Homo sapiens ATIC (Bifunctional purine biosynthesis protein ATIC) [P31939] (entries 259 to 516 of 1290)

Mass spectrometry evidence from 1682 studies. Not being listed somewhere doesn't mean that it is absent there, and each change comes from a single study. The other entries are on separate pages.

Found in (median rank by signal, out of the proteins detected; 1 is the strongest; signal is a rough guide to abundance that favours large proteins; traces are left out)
• Caki-2 cells  #170 of 2100 (2 studies, 130 to 200)
• 92-1 cells  #200 of 2900 (1 study)
• SU-DIPGXIII cells  #190 of 2600 (1 study)
• Huh7 cells (Homo sapiens with SARS coronavirus)  #290 of 6500 (1 study)
• pancreatic cancer cell lines  #220 of 3500 (1 study)
• SEM cells  #330 of 8100 (1 study)
• OSU-CLL cells  #110 of 840 (1 study)
• testis  #230 of 3900 (2 studies)
• SK-HEP-1 cells  #220 of 3600 (1 study)
• AMO-1 cells  #230 of 3900 (2 studies, 170 to 290)
• HBEC3-KT cells  #250 of 4600 (1 study)
• RPE1 cells  #200 of 3000 (5 studies, 170 to 260)
• A375 cells  #280 of 5600 (16 studies, middle half 220 to 410)
• SUP-T1 cells  #190 of 2700 (2 studies, 84 to 300)
• acute myeloid leukemia cells  #240 of 4300 (1 study)
• SUM159PT cells  #280 of 5600 (6 studies, 130 to 650)
• K562 cells  #290 of 5900 (24 studies, middle half 220 to 360)
• Huh-7 Lunet cells  #190 of 2700 (1 study)
• MDA-MB-468 cells  #280 of 5600 (5 studies, 250 to 320)
• C-28/I2 cells  #230 of 3800 (1 study)
• SQ20B cells  #210 of 3200 (1 study)
• PL-21 cells  #290 of 5700 (1 study)
• LS174T cells  #260 of 4700 (2 studies, 210 to 300)
• THP-1 cells  #250 of 4400 (20 studies, middle half 190 to 380)
• DU145 cells  #300 of 6200 (2 studies, 280 to 310)
• NLF cells  #230 of 3600 (1 study)
• pericytes  #310 of 6500 (1 study)
• U937 cells  #280 of 5400 (6 studies, 190 to 510)
• C3A cells  #220 of 3400 (1 study)
• THP-1 macrophages (Homo sapiens with Vaccinia virus)  #320 of 7200 (1 study)
• P12-ICHIKAWA cells  #220 of 3300 (1 study)
• BLM cells  #340 of 7700 (1 study)
• OPM-2 cells  #350 of 8100 (1 study)
• RPMI-8226 cells  #270 of 4900 (3 studies, 250 to 510)
• iPSC-derived podocytes  #230 of 3400 (1 study)
• OE19 cells  #220 of 3200 (1 study)
• cultured adipocytes  #300 of 6000 (1 study)
• HCC827 cells  #260 of 4500 (2 studies, 110 to 420)
• JHOC-5 cells  #330 of 6900 (2 studies, 240 to 420)
• T-REx-293 cells  #330 of 7100 (2 studies, 240 to 420)
• CHLA-266 cells  #210 of 2700 (1 study)
• HFFF2 cells (Homo sapiens with Human betaherpesvirus 5)  #330 of 6800 (1 study)
• dermal microvascular endothelial cells  #330 of 6700 (2 studies, 240 to 410)
• A549-ACE2 cells (Homo sapiens with Severe acute respiratory syndrome-related coronavirus)  #300 of 5700 (1 study)
• NB1 cells  #360 of 8300 (2 studies, 150 to 580)
• intervertebral disc (Homo sapiens with Mycobacterium tuberculosis)  #150 of 1400 (1 study)
• Huh7 cells (Homo sapiens with MERS coronavirus)  #330 of 6900 (1 study)
• A431/CCKBR cells  #240 of 3500 (1 study)
• skull bone marrow  #260 of 4300 (1 study)
• MOLM-13 cells  #280 of 4800 (4 studies, 140 to 360)
• A549-ACE2 cells (Homo sapiens with Severe acute respiratory syndrome coronavirus 2)  #300 of 5700 (3 studies, 150 to 310)
• neural stem cells  #370 of 8400 (2 studies, 270 to 480)
• HEK293 cells  #300 of 5300 (54 studies, middle half 200 to 370)
• A375R cells  #310 of 5600 (1 study)
• WaGa cells (Homo sapiens with Merkel cell polyomavirus)  #260 of 4200 (1 study)
• HCA2 fibroblasts  #180 of 2000 (1 study)
• H4 cells  #290 of 5100 (1 study)
• SH-SY5Y cells  #350 of 7100 (16 studies, middle half 260 to 510)
• H1792 cells  #220 of 2900 (1 study)
• A549-ACE2 cells  #310 of 5700 (3 studies, 170 to 350)
• 1BR3-hTERT cells  #360 of 7400 (1 study)
• medulloblastoma tumor  #380 of 8300 (1 study)
• mammary epithelial and breast cancer cell lines  #270 of 4300 (1 study)
• NCI-H2030 cells  #310 of 5600 (2 studies, 260 to 370)
• HSB-2 cells  #240 of 3300 (1 study)
• HaCaT cells (Homo sapiens with Human alphaherpesvirus 1)  #320 of 5800 (1 study)
• 451Lu cells  #260 of 4000 (1 study)
• AC16 cells (Homo sapiens with Severe acute respiratory syndrome coronavirus 2)  #280 of 4400 (1 study)
• oocytes  #180 of 1900 (1 study)
• HEK293 Flp-In cells  #390 of 8400 (1 study)
• THP-1 cells (Homo sapiens with Semliki Forest virus)  #300 of 4900 (1 study)
• BT-474 cells  #320 of 5800 (4 studies, 180 to 380)
• bone marrow mesenchymal stem cells  #270 of 4000 (3 studies, 250 to 600)
• OKF6/TERT1 cells  #270 of 4100 (1 study)
• HT-29 cells  #360 of 7100 (6 studies, 150 to 850)
• C-33 A cells  #160 of 1400 (1 study)
• pericytes (Homo sapiens with Human immunodeficiency virus 1 with Severe acute respiratory syndrome coronavirus 2)  #350 of 6500 (1 study)
• NIH:OVCAR-3 cells  #300 of 4900 (1 study)
• SK-N-SH cells (Homo sapiens with West Nile virus)  #240 of 3200 (1 study)
• 3D intestinal model  #140 of 1100 (1 study)
• pluripotent stem cells  #330 of 5600 (1 study)
• neural progenitor cells  #330 of 5700 (5 studies, 230 to 820)
• U-87 MG cells  #310 of 5200 (4 studies, 210 to 430)
• HFFF-TERT fibroblasts (Homo sapiens with Human betaherpesvirus 5)  #370 of 7000 (2 studies, 220 to 520)
• cancer-associated fibroblasts  #360 of 6700 (2 studies, 300 to 420)
• Caki-1 cells  #210 of 2200 (3 studies, 190 to 250)
• pelvis bone marrow  #330 of 5500 (1 study)
• ovarian carcinoma  #290 of 4400 (1 study)
• prostate cancer organoids  #370 of 7100 (1 study)
• U2OS cells  #310 of 4800 (20 studies, middle half 160 to 480)
• SK-N-SH cells (Homo sapiens with Japanese encephalitis virus)  #250 of 3200 (1 study)
• NCI-H1650 cells  #260 of 3300 (1 study)
• mobilized peripheral blood CD34+ cells  #400 of 8300 (1 study)
• H4 neuroglioma cells  #260 of 3500 (1 study)
• 786-O cells  #150 of 1100 (4 studies, 47 to 220)
• RT-112 cells  #230 of 2600 (2 studies, 78 to 380)
• iPSC-derived neural cells  #410 of 8300 (1 study)
• A-498 cells  #330 of 5300 (2 studies, 190 to 470)
• NCI-H23 cells  #340 of 5400 (2 studies, 180 to 500)
• SUIT-2 cells  #220 of 2300 (2 studies)
• bone marrow reticulocytes  #190 of 1700 (1 study)
• CD34+ bone marrow cells  #290 of 4100 (1 study)
• jejunal enteroids  #380 of 6700 (1 study)
• AML blasts  #350 of 5800 (2 studies, 200 to 500)
• vertebra bone marrow  #340 of 5400 (1 study)
• JSQ-3 cells  #260 of 3300 (1 study)
• endometrium  #290 of 4000 (1 study)
• HFFF2 cells  #380 of 6700 (1 study)
• Huh7 cells  #370 of 6500 (14 studies, middle half 270 to 610)
• cerebral organoids  #340 of 5400 (9 studies, middle half 260 to 410)
• BJ fibroblasts  #230 of 2500 (1 study)
• pancreatic cancer cells  #370 of 6300 (3 studies, 230 to 680)
• naive B cells  #270 of 3300 (2 studies, 160 to 370)
• 22Rv1 cells  #330 of 5100 (9 studies, middle half 250 to 400)
• tumor  #370 of 6200 (1 study)
• SGBS preadipocytes  #240 of 2600 (1 study)
• PeTa cells  #290 of 3700 (1 study)
• adipocytes  #290 of 3700 (2 studies, 110 to 470)
• luminal progenitor cells  #360 of 5800 (1 study)
• leukemic stem/progenitor cells  #420 of 7800 (1 study)
• HCC1937 cells  #300 of 4100 (1 study)
• HT-1080 cells  #340 of 5000 (5 studies, 200 to 450)
• vertebra  #360 of 5700 (1 study)
• pericytes (Homo sapiens with Severe acute respiratory syndrome coronavirus 2)  #390 of 6500 (1 study)
• MelJuSo cells  #340 of 5000 (2 studies, 280 to 410)
• Hs68 cells  #160 of 1200 (1 study)
• SCC61 cells  #280 of 3300 (1 study)
• SK-N-SH cells  #280 of 3300 (1 study)
• trophectoderm stem cells  #270 of 3000 (1 study)
• Kasumi-1 cells  #330 of 4500 (3 studies, 240 to 430)
• MV4-11 cells  #390 of 6300 (6 studies, 210 to 510)
• prostate tumor xenograft  #190 of 1500 (1 study)
• pancreatic duct-like organoids  #360 of 5200 (2 studies, 230 to 480)
• imBMEP-A cells  #300 of 3500 (1 study)
• stem cell-derived cardiomyocyte aggregates  #320 of 4000 (1 study)
• HLE-B3 cells  #340 of 4600 (1 study)
• HD-MB03 cells  #330 of 4300 (2 studies, 320 to 350)
• brain microvascular endothelial cells  #350 of 4900 (5 studies, 260 to 810)
• colon cancer cells  #400 of 6100 (1 study)
• Burkitt lymphoma tumor  #350 of 4900 (1 study)
• H441 cells  #440 of 7600 (3 studies, 220 to 1200)
• iPSC-derived midbrain progenitor cells  #420 of 6700 (1 study)
• limbal epithelial stem cells  #330 of 4100 (1 study)
• 3D intestinal model (Homo sapiens with Entamoeba histolytica)  #180 of 1200 (1 study)
• pancreatic ductal adenocarcinoma xenograft (Homo sapiens with Mus musculus)  #270 of 2800 (1 study)
• bone marrow leukemic blasts  #240 of 2200 (1 study)
• amnion  #240 of 2100 (1 study)
• bone marrow stromal stem cells  #310 of 3700 (1 study)
• hematopoietic stem cells  #300 of 3500 (1 study)
• peripheral blood leukemia cells  #390 of 5600 (3 studies, 380 to 550)
• VM-Cub-1 cells  #250 of 2400 (1 study)
• HEK293A cells  #340 of 4400 (1 study)
• fibroblasts (Homo sapiens with Murine respirovirus)  #440 of 7300 (1 study)
• IGROV1 cells  #380 of 5200 (1 study)
• umbilical cord blood  #240 of 2200 (1 study)
• red blood cells  #120 of 480 (8 studies, middle half 87 to 140)
• MAST109 cells  #490 of 8700 (1 study)
• colon organoids  #300 of 3300 (3 studies, 120 to 360)
• IMR-90 cells  #460 of 7500 (1 study)
• Calu-3 cells  #460 of 7400 (2 studies, 270 to 640)
• MKN cells  #250 of 2200 (1 study)
• bronchial epithelial cells (Homo sapiens with Severe acute respiratory syndrome-related coronavirus)  #390 of 5400 (1 study)
• ECRF24 cells  #310 of 3300 (1 study)
• THP-1 cells (Homo sapiens with Mycobacterium marinum)  #290 of 3100 (1 study)
• SK-N-BE(2)-C cells  #370 of 4700 (1 study)
• RERF-LC-KJ cells  #300 of 3300 (1 study)
• premotor cortex  #330 of 3700 (1 study)
• NBL-S cells  #340 of 3900 (1 study)
• metastatic tumor  #250 of 2100 (1 study)
• bronchial epithelial cells (Homo sapiens with Severe acute respiratory syndrome coronavirus 2)  #400 of 5400 (1 study)
• myoblasts  #280 of 2700 (2 studies, 250 to 320)
• melanoma  #470 of 7300 (3 studies, 220 to 680)
• CD4+ T cells  #400 of 5200 (4 studies, 220 to 1400)
• iPSC-derived cortical neurons  #410 of 5500 (2 studies, 210 to 610)
• NCI-H660 cells  #540 of 9500 (1 study)
• MRC-5 cells  #330 of 3500 (3 studies, 270 to 680)
• GAMG cells  #470 of 7000 (2 studies, 210 to 720)
• BT12 cells  #270 of 2400 (1 study)
• liver metastasis  #470 of 7000 (1 study)
• NCI-H1975 cells  #420 of 5500 (2 studies, 170 to 660)
• RPTEC/TERT1 cells  #330 of 3300 (2 studies, 250 to 410)
• Hs 578T cells  #430 of 5600 (2 studies, 280 to 580)
• pluripotent stem cell-derived neurons  #360 of 4100 (1 study)
• kidney tubulointerstitium  #470 of 6800 (1 study)
• MNT-1 cells  #430 of 5800 (2 studies, 420 to 450)
• meibomian gland carcinoma cells  #350 of 3800 (1 study)
• Huh7 cells (Homo sapiens with Zika virus)  #240 of 1800 (1 study)
• SK-OV-3 cells  #340 of 3400 (6 studies, 240 to 630)
• VL-17A cells  #460 of 6100 (1 study)
• bronchial epithelial cells  #350 of 3700 (3 studies, 320 to 360)
• iPSC-derived neurons  #480 of 6800 (6 studies, 140 to 820)
• induced neurons  #450 of 5900 (5 studies, 190 to 920)
• A431 cells  #460 of 6200 (4 studies, 380 to 550)
• osteoblasts  #490 of 7100 (1 study)
• KURAMOCHI cells  #420 of 5100 (1 study)
• skin fibroblasts  #370 of 3900 (10 studies, middle half 330 to 520)
• MCF7-TR cells  #210 of 1300 (1 study)
• NUGC cells  #280 of 2200 (1 study)
• colon mucosa  #360 of 3700 (4 studies, 310 to 460)
• brainstem organoids  #320 of 3000 (1 study)
• tear fluid and conjunctival cells  #200 of 1100 (1 study)
• ERα-CALUX cells  #410 of 4700 (1 study)
• glioblastoma tumor  #330 of 3100 (1 study)
• THP-1 macrophages  #340 of 3200 (11 studies, middle half 260 to 600)
• PANC-1 and stellate cell co-culture  #280 of 2200 (1 study)
• T24 cells  #400 of 4400 (4 studies, 74 to 490)
• CD8+ CAR-T cells  #480 of 6400 (1 study)
• myoblasts (Homo sapiens with Zika virus)  #350 of 3300 (1 study)
• MDA-MB-415 cells  #380 of 4000 (1 study)
• cartilage chondrocytes  #340 of 3100 (1 study)
• cerebral thrombus  #140 of 530 (1 study)
• HFF-1 cells  #420 of 4700 (4 studies, 160 to 590)
• RH36 cells  #400 of 4300 (1 study)
• blastocyst  #470 of 5800 (1 study)
• lymph node  #280 of 2000 (1 study)
• MDA-MB-231 cells  #400 of 4100 (40 studies, middle half 280 to 510)
• Flp-In T-REx 293 cells  #560 of 8300 (1 study)
• ME-1 cells  #470 of 5800 (1 study)
• MEG-01 cells  #540 of 7300 (2 studies, 290 to 780)
• articular chondrocytes  #540 of 7200 (1 study)
• HEL cells  #470 of 5500 (1 study)
• RCC4 cells  #500 of 6300 (1 study)
• WPMY-1 cells  #350 of 3100 (1 study)
• Mast97 cells  #600 of 8700 (1 study)
• DKFZ-BT66 cells  #480 of 5700 (1 study)
• liver sinusoidal endothelial cells  #530 of 6800 (1 study)
• SiHa cells (Homo sapiens with Human papillomavirus type 16)  #400 of 3900 (1 study)
• VCaP cells  #510 of 6300 (2 studies, 450 to 560)
• Huh7 xenograft tumor (Homo sapiens with Mus musculus)  #430 of 4400 (1 study)
• stem cell-derived islets  #440 of 4700 (1 study)
• intestinal organoid monolayers (Homo sapiens with microbial community)  #510 of 6300 (1 study)
• Huh7 cells (Homo sapiens with Poliovirus)  #270 of 1800 (1 study)
• brown adipocytes  #360 of 3100 (1 study)
• cortical organoids  #450 of 4800 (5 studies, 210 to 560)
• monocytes (Homo sapiens with Zika virus)  #350 of 2800 (1 study)
• right atrium  #470 of 5200 (2 studies, 430 to 510)
• KCNR cells  #610 of 8700 (1 study)
• iPSC-derived cardiomyocytes  #440 of 4600 (8 studies, middle half 320 to 700)
• keratinocytes  #420 of 4100 (6 studies, 130 to 570)
• foreskin fibroblasts  #360 of 3000 (3 studies, 310 to 560)
• epithelial cells  #350 of 2900 (1 study)
• iPSC-derived dopaminergic neurons  #620 of 8800 (1 study)
• OVSAHO cells  #460 of 5000 (1 study)
• colorectal tumor  #420 of 4000 (5 studies, 230 to 630)
• H1688 cells  #310 of 2200 (1 study)
• H460 cells  #460 of 4800 (2 studies, 220 to 690)
• HFF-1 cells (Homo sapiens with Human betaherpesvirus 5)  #480 of 5100 (1 study)
• iPSC-derived macrophages  #450 of 4500 (4 studies, 430 to 680)
• BE(2)-C cells  #490 of 5400 (2 studies, 470 to 520)
• lung tumor  #460 of 4700 (5 studies, 130 to 1100)
• astrocytes  #420 of 4000 (3 studies, 280 to 700)
• AGS cells  #490 of 5300 (3 studies, 440 to 670)
• LX-2 cells  #580 of 7300 (2 studies, 490 to 660)
• dermal lymphatic endothelial cells  #460 of 4600 (1 study)
• neuroblastoma cells  #270 of 1600 (3 studies, 230 to 550)
• iPSC-derived retinal pigment epithelium  #590 of 7600 (1 study)
• colon goblet cells  #560 of 6800 (1 study)
• dermal fibroblasts  #500 of 5300 (10 studies, middle half 370 to 840)